B4FDF4 (Triosephosphate isomerase, chloroplastic), Zea mays

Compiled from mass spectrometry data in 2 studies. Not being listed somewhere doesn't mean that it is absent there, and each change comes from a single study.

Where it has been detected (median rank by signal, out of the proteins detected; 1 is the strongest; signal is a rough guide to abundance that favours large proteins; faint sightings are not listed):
- callus — no. 770 of 1400 (1 study)
- root — no. 1600 of 5200 (1 study)

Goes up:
- callus induced from immature embryo (one month) vs immature embryo [callus induced in culture from immature zygotic embryos of maize Tuxpeño VS-535 vs immature zygotic embryos of maize Tuxpeño VS-535]: 1.5-fold (n=3)
- callus induced from mature embryo (one month) vs mature embryo [callus induced in culture from mature zygotic embryos of maize Tuxpeño VS-535 vs mature zygotic embryos of maize Tuxpeño VS-535]: 2.7-fold (n=3)